# ZEAMMB73_Zm00001d012391 – Delta-1-pyrroline-5-carboxylate synthase, Zea mays [A0A1D6G8F1]

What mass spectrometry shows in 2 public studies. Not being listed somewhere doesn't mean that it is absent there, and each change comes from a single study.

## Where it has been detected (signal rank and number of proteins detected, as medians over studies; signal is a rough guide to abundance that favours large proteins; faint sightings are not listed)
* root (Zea mays with Herbaspirillum seropedicae) [rank 77 of 1000 (1 study)]
* root [rank 2600 of 5200 (1 study)]

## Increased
* roots of greenhouse-grown maize plants inoculated with Andropogon virginicus soil rhizobiota; drought (40% field capacity) vs ambient moisture (80% field capacity), both with autoclaved inoculum: 2.2-fold (n=3)

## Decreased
* roots of greenhouse-grown maize plants inoculated with Andropogon virginicus soil rhizobiota; live vs autoclaved Andropogon inoculum, both under ambient moisture: 16-fold (n=3)